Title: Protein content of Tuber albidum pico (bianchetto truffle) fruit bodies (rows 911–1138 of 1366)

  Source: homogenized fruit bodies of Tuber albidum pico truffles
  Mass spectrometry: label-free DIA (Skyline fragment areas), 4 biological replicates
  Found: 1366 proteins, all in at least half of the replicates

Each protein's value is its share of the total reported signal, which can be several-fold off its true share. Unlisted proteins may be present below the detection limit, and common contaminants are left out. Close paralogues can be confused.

Eukaryotic translation initiation factor 3 subunit D (GSTUAT00002214001): 130 ppm; AAA+ ATPase domain-containing protein (C7212DRAFT_312681): 120 ppm; uracil phosphoribosyltransferase (C7212DRAFT_291554): 120 ppm; ATP-dependent RNA helicase DED1 (C7212DRAFT_229080): 120 ppm; Uroporphyrinogen decarboxylase (GSTUAT00005736001): 120 ppm; Transcription factor hoxa13 (C7212DRAFT_178860): 120 ppm; Cyanate hydratase (cyn1): 120 ppm; glycine--tRNA ligase (C7212DRAFT_226773): 120 ppm; P-loop containing nucleoside triphosphate hydrolase protein (C7212DRAFT_280459): 120 ppm; acetyl-CoA C-acetyltransferase (C7212DRAFT_283283): 120 ppm; Uncharacterized protein (GSTUAT00007452001): 120 ppm; Ribosomal protein L24 (C7212DRAFT_305318): 120 ppm; J domain-containing protein (GSTUAT00000399001): 120 ppm; L-lactate dehydrogenase (cytochrome) (C7212DRAFT_353789): 120 ppm; NACHT domain-containing protein (C7212DRAFT_341038): 120 ppm; (Perigord truffle) hypothetical protein (GSTUM_00008390001): 120 ppm; NAD-dependent epimerase/dehydratase domain-containing protein (GSTUAT00005281001): 120 ppm; alpha-glucosidase (GSTUM_00010862001): 120 ppm; (Perigord truffle) hypothetical protein (GSTUM_00011417001): 120 ppm; Alpha-aminoadipate reductase (GSTUAT00006314001): 120 ppm; CID domain-containing protein (GSTUAT00005925001): 120 ppm; Mitochondrial carrier (C7212DRAFT_232027): 120 ppm; 3-hydroxyisobutyryl-CoA hydrolase (GSTUAT00006163001): 120 ppm; Probable dipeptidyl-aminopeptidase B (DAPB): 120 ppm; F-box domain-containing protein (GSTUAT00003271001): 120 ppm; Uncharacterized protein (GSTUAT00005556001): 120 ppm; serine--tRNA ligase (GSTUAT00006756001): 120 ppm; Uncharacterized protein (GSTUAT00003157001): 120 ppm; (Perigord truffle) hypothetical protein (GSTUM_00002002001): 120 ppm; Rhodanese-like protein (C7212DRAFT_333700): 120 ppm.
Altered inheritance of mitochondria protein 6 (GSTUAT00000428001): 120 ppm; Proteasome subunit beta (GSTUAT00002151001): 110 ppm; Carboxypeptidase (C7212DRAFT_337348): 110 ppm; (Perigord truffle) hypothetical protein (GSTUM_00009572001): 110 ppm; (Perigord truffle) hypothetical protein (GSTUM_00010629001): 110 ppm; Ribosomal protein (C7212DRAFT_319777): 110 ppm; gamma-glutamylcyclotransferase (C7212DRAFT_356266): 110 ppm; Redoxin (C7212DRAFT_335278): 110 ppm; Coronin (C7212DRAFT_178461): 110 ppm; ATP synthase subunit 5, mitochondrial (C7212DRAFT_301209): 110 ppm; acetyl-CoA C-acyltransferase (C7212DRAFT_320336): 110 ppm; Complex III subunit 7 (GSTUAT00006494001): 110 ppm; Protein kinase domain-containing protein (GSTUAT00006250001): 110 ppm; Dihydroxyacetone kinase (GSTUAT00006159001): 110 ppm; Phosphoenolpyruvate carboxykinase (ATP) (GSTUM_00006989001): 110 ppm; (Perigord truffle) hypothetical protein (GSTUM_00000583001): 110 ppm; F-actin-capping protein subunit alpha (C7212DRAFT_349802): 110 ppm; Hydrophobic surface binding protein A (C7212DRAFT_329695): 110 ppm; Kinase (C7212DRAFT_292629): 110 ppm; Ubiquitin-activating enzyme E1 1 (C7212DRAFT_362541): 110 ppm; NADH-ubiquinone oxidoreductase 78 kDa subunit, mitochondrial (GSTUM_00009423001): 110 ppm; RPEL repeat protein (GSTUAT00004113001): 110 ppm; Heat shock protein 70 (C7212DRAFT_346532): 110 ppm; Tryptophan synthase (GSTUAT00009147001): 110 ppm; 5'-deoxynucleotidase (C7212DRAFT_330129): 110 ppm; YCII-related domain-containing protein (GSTUAT00001238001): 110 ppm; Uncharacterized protein (C7212DRAFT_167557): 110 ppm; Enoyl reductase (ER) domain-containing protein (GSTUAT00007944001): 110 ppm; Glutathione hydrolase (GSTUM_00004188001): 110 ppm; Acetolactate synthase (GSTUAT00005949001): 110 ppm.
Gamma interferon inducible lysosomal thiol reductase GILT (C7212DRAFT_313682): 110 ppm; Glutathione S-transferase omega-like 2 (C7212DRAFT_333980): 110 ppm; Coatomer subunit alpha (GSTUAT00001789001): 110 ppm; Uncharacterized protein (C7212DRAFT_345061): 110 ppm; (Perigord truffle) hypothetical protein (GSTUM_00004923001): 110 ppm; E3 ubiquitin-protein ligase listerin (C7212DRAFT_358891): 110 ppm; Uncharacterized protein (GSTUAT00006251001): 110 ppm; NADP-dependent oxidoreductase domain-containing protein (GSTUAT00005833001): 110 ppm; (Perigord truffle) hypothetical protein (GSTUM_00008776001): 110 ppm; Carbamoyl phosphate synthase arginine-specific large chain, mitochondrial (GSTUM_00000853001): 110 ppm; PCI domain-containing protein (GSTUAT00008677001): 110 ppm; VWFA domain-containing protein (C7212DRAFT_353420): 110 ppm; Inorganic pyrophosphatase (GSTUM_00010440001): 100 ppm; Multifunctional fusion protein (GSTUM_00003489001): 100 ppm; Uricase (GSTUM_00004503001): 100 ppm; PWI domain-containing protein (GSTUAT00005110001): 100 ppm; carbonic anhydrase (GSTUAT00003435001): 100 ppm; DNA replication licensing factor MCM5 (GSTUAT00007462001): 100 ppm; Bicupin, oxalate decarboxylase/oxidase (C7212DRAFT_359369): 100 ppm; methionine--tRNA ligase (GSTUAT00001036001): 100 ppm; Mannose-1-phosphate guanyltransferase (GSTUAT00004348001): 100 ppm; NADH-cytochrome b5 reductase (GSTUAT00003833001): 100 ppm; Presequence protease, mitochondrial (GSTUAT00002116001): 100 ppm; (Perigord truffle) hypothetical protein (GSTUM_00003850001): 100 ppm; (Perigord truffle) hypothetical protein (GSTUM_00004341001): 100 ppm; (Perigord truffle) hypothetical protein (GSTUM_00000912001): 100 ppm; (Perigord truffle) hypothetical protein (GSTUM_00001575001): 100 ppm; Mid2 domain-containing protein (C7212DRAFT_289309): 100 ppm; Carboxypeptidase (GSTUAT00000561001): 100 ppm; (Perigord truffle) hypothetical protein (GSTUM_00010867001): 100 ppm.
Nucleoporin Nup133/Nup155-like N-terminal domain-containing protein (GSTUAT00007613001): 100 ppm; (Perigord truffle) hypothetical protein (GSTUM_00002887001): 100 ppm; Uncharacterized protein (GSTUAT00005872001): 100 ppm; Meiotic expression up-regulated protein 6 PH domain-containing protein (C7212DRAFT_188431): 100 ppm; Succinate--CoA ligase [ADP-forming] subunit beta, mitochondrial (GSTUM_00004464001): 100 ppm; CYTH domain-containing protein (C7212DRAFT_364509): 100 ppm; (Perigord truffle) hypothetical protein (GSTUM_00003549001): 100 ppm; Clathrin heavy chain (GSTUM_00005369001): 100 ppm; (Perigord truffle) hypothetical protein (GSTUM_00006000001): 100 ppm; Amino acid permease (C7212DRAFT_189106): 100 ppm; HSP20-like chaperone (C7212DRAFT_223557): 100 ppm; threonine synthase (GSTUAT00005121001): 99 ppm; ATP synthase subunit 5, mitochondrial (GSTUM_00003355001): 99 ppm; (Perigord truffle) hypothetical protein (GSTUM_00003896001): 99 ppm; (Perigord truffle) hypothetical protein (GSTUM_00001032001): 98 ppm; S-adenosylmethionine synthase (C7212DRAFT_332263): 98 ppm; Uncharacterized protein (C7212DRAFT_365785): 98 ppm; (Perigord truffle) hypothetical protein (GSTUM_00011000001): 98 ppm; Eukaryotic translation initiation factor 5A (C7212DRAFT_332458): 98 ppm; Uncharacterized protein (GSTUAT00006434001): 98 ppm; FCP1 homology domain-containing protein (GSTUAT00000656001): 98 ppm; (Perigord truffle) hypothetical protein (GSTUM_00000507001): 97 ppm; Translocase of outer membrane 40 kDa subunit (GSTUAT00007266001): 97 ppm; glucokinase (GSTUAT00006554001): 97 ppm; DNA replication licensing factor MCM4 (GSTUAT00003558001): 97 ppm; Pirin N-terminal domain-containing protein (GSTUAT00007275001): 97 ppm; (Perigord truffle) hypothetical protein (GSTUM_00002097001): 96 ppm; fumarate reductase (NADH) (C7212DRAFT_305008): 96 ppm; Glycoside hydrolase/deacetylase (C7212DRAFT_332699): 96 ppm; acetyl-CoA C-acyltransferase (GSTUM_00011577001): 95 ppm.
40S ribosomal protein S21 (GSTUM_00009419001): 95 ppm; ATP synthase subunit beta (GSTUM_00002474001): 95 ppm; 40S ribosomal protein S16 (GSTUAT00008179001): 95 ppm; (Perigord truffle) hypothetical protein (GSTUM_00007655001): 95 ppm; 6-phosphogluconolactonase (GSTUAT00008875001): 95 ppm; Coatomer subunit beta (GSTUAT00006837001): 94 ppm; Alpha-1,4 glucan phosphorylase (GSTUM_00005850001): 93 ppm; DNase I-like protein (C7212DRAFT_361832): 93 ppm; Uncharacterized protein (GSTUAT00000913001): 93 ppm; N-terminal nucleophile aminohydrolase (C7212DRAFT_319760): 93 ppm; Uncharacterized protein (GSTUAT00002693001): 92 ppm; (Perigord truffle) hypothetical protein (GSTUM_00011601001): 91 ppm; MTHFR SAM-binding regulatory domain-containing protein (GSTUAT00008621001): 91 ppm; Uncharacterized protein (C7212DRAFT_314147): 91 ppm; Rhodanese domain-containing protein (GSTUAT00003406001): 90 ppm; DNA sliding clamp PCNA (C7212DRAFT_306398): 90 ppm; 2,3-bisphosphoglycerate-independent phosphoglycerate mutase (C7212DRAFT_324211): 90 ppm; methionine--tRNA ligase (GSTUM_00008601001): 90 ppm; protein disulfide-isomerase (C7212DRAFT_357375): 90 ppm; HMG box domain-containing protein (C7212DRAFT_195102): 90 ppm; Calcium-transporting ATPase (C7212DRAFT_296063): 90 ppm; (Perigord truffle) hypothetical protein (GSTUM_00012089001): 90 ppm; Survival factor 1 (GSTUAT00005804001): 89 ppm; (Perigord truffle) hypothetical protein (GSTUM_00007713001): 89 ppm; DUF4139 domain-containing protein (GSTUAT00007024001): 89 ppm; NAD(P)-binding protein (C7212DRAFT_359203): 89 ppm; Fructose-bisphosphate aldolase (C7212DRAFT_333098): 89 ppm; cysteine desulfurase (GSTUAT00005039001): 89 ppm; Cytochrome c oxidase subunit 4, mitochondrial (C7212DRAFT_288257): 89 ppm; factor independent urate hydroxylase (GSTUAT00004170001): 89 ppm.
ADP/ATP translocase (C7212DRAFT_331970): 89 ppm; 40S ribosomal protein S12 (GSTUAT00003082001): 89 ppm; Endonuclease/exonuclease/phosphatase domain-containing protein (GSTUAT00006524001): 89 ppm; Superoxide dismutase (GSTUM_00000647001): 89 ppm; thioredoxin-dependent peroxiredoxin (GSTUM_00003883001): 89 ppm; adenine phosphoribosyltransferase (GSTUAT00002256001): 88 ppm; AhpC-TSA-domain-containing protein (C7212DRAFT_275142): 88 ppm; Hyaluronan/mRNA-binding protein domain-containing protein (GSTUAT00003103001): 87 ppm; Aldehyde dehydrogenase domain-containing protein (GSTUAT00003453001): 87 ppm; (Perigord truffle) hypothetical protein (GSTUM_00004694001): 87 ppm; inositol-3-phosphate synthase (C7212DRAFT_323626): 86 ppm; (Perigord truffle) hypothetical protein (GSTUM_00006611001): 86 ppm; Tubulin alpha chain (GSTUAT00007257001): 86 ppm; Uncharacterized protein (C7212DRAFT_309489): 85 ppm; Clavaminate synthase-like protein (C7212DRAFT_168609): 85 ppm; NADH dehydrogenase [ubiquinone] flavoprotein 1, mitochondrial (GSTUAT00000563001): 85 ppm; Mitochondrial import inner membrane translocase subunit TIM44 (GSTUAT00006258001): 84 ppm; 40S ribosomal protein S7 (C7212DRAFT_331974): 83 ppm; Uncharacterized protein (GSTUAT00002920001): 83 ppm; (Perigord truffle) hypothetical protein (GSTUM_00002514001): 83 ppm; Inosine-5'-monophosphate dehydrogenase (GSTUM_00007206001): 83 ppm; Uncharacterized protein (GSTUAT00002277001): 83 ppm; (Perigord truffle) hypothetical protein (GSTUM_00008144001): 83 ppm; Aminotransferase class I/classII large domain-containing protein (GSTUAT00002727001): 83 ppm; Vesicular-fusion protein SEC17 (GSTUAT00004425001): 82 ppm; Peptide hydrolase (GSTUAT00007195001): 82 ppm; Autophagy-related protein (GSTUAT00002614001): 82 ppm; (Perigord truffle) hypothetical protein (GSTUM_00012218001): 82 ppm; Pentafunctional AROM polypeptide (C7212DRAFT_272627): 81 ppm; Translocase of outer membrane 40 kDa subunit (C7212DRAFT_288411): 81 ppm.
(Perigord truffle) hypothetical protein (GSTUM_00002177001): 81 ppm; Tyrosine specific protein phosphatases domain-containing protein (C7212DRAFT_312317): 80 ppm; Uncharacterized protein (GSTUAT00008698001): 80 ppm; Proteasome subunit alpha type (C7212DRAFT_284889): 80 ppm; (Perigord truffle) hypothetical protein (GSTUM_00007453001): 80 ppm; Lysine--tRNA ligase (GSTUM_00002716001): 80 ppm; DUF92-domain-containing protein (C7212DRAFT_314106): 79 ppm; Cystathionine beta-synthase (C7212DRAFT_303527): 79 ppm; D-xylulose reductase (GSTUAT00000708001): 78 ppm; 5'-deoxynucleotidase (GSTUAT00006403001): 78 ppm; fumarate hydratase (GSTUAT00000394001): 78 ppm; Uncharacterized protein (C7212DRAFT_344856): 78 ppm; Eukaryotic translation initiation factor 3 subunit F (GSTUM_00004946001): 77 ppm; DUF292-domain-containing protein (GSTUAT00000267001): 76 ppm; GCS light chain (GSTUM_00007611001): 76 ppm; (Perigord truffle) hypothetical protein (GSTUM_00009476001): 76 ppm; 5-oxoprolinase (C7212DRAFT_295898): 76 ppm; Phosphomannomutase (GSTUAT00000050001): 76 ppm; Vacuolar segregation subunit 7 (GSTUAT00009168001): 75 ppm; (Perigord truffle) hypothetical protein (GSTUM_00008355001): 75 ppm; T-complex protein 1 subunit delta (C7212DRAFT_341461): 75 ppm; N-terminal nucleophile aminohydrolase (C7212DRAFT_196785): 75 ppm; Eukaryotic translation initiation factor 3 subunit K (GSTUAT00006233001): 75 ppm; AMP-dependent synthetase/ligase domain-containing protein (C7212DRAFT_301266): 74 ppm; (Perigord truffle) hypothetical protein (GSTUM_00006084001): 74 ppm; V-type proton ATPase subunit C (GSTUM_00006826001): 73 ppm; Actin cytoskeleton-regulatory complex protein PAN1 (GSTUAT00007745001): 73 ppm; Pre-mRNA-processing factor 19 (C7212DRAFT_361910): 73 ppm; EEF1-gamma domain-containing protein (C7212DRAFT_276193): 73 ppm; (Perigord truffle) hypothetical protein (GSTUM_00006261001): 72 ppm.
NADP-dependent oxidoreductase domain-containing protein (GSTUAT00000478001): 71 ppm; Branched-chain-amino-acid aminotransferase (GSTUAT00002411001): 71 ppm; Chaperone/heat shock protein Hsp12 (GSTUAT00002091001): 71 ppm; Uncharacterized protein (GSTUAT00005693001): 71 ppm; Uncharacterized protein (C7212DRAFT_220995): 70 ppm; allantoicase (C7212DRAFT_357502): 70 ppm; Methylenetetrahydrofolate reduct (C7212DRAFT_209253): 70 ppm; (Perigord truffle) hypothetical protein (GSTUM_00005021001): 70 ppm; (Perigord truffle) hypothetical protein (GSTUM_00000601001): 70 ppm; (Perigord truffle) hypothetical protein (GSTUM_00003290001): 69 ppm; aldehyde dehydrogenase (NAD(+)) (GSTUAT00007183001): 69 ppm; Uncharacterized protein (C7212DRAFT_225489): 69 ppm; 2-oxoglutarate reductase (GSTUAT00001032001): 69 ppm; (Perigord truffle) hypothetical protein (GSTUM_00011097001): 69 ppm; Pre-mRNA-splicing factor RSE1 (GSTUAT00007620001): 69 ppm; peptidylprolyl isomerase (GSTUM_00010499001): 69 ppm; RRM domain-containing protein (GSTUAT00008441001): 68 ppm; amidase (GSTUAT00008765001): 68 ppm.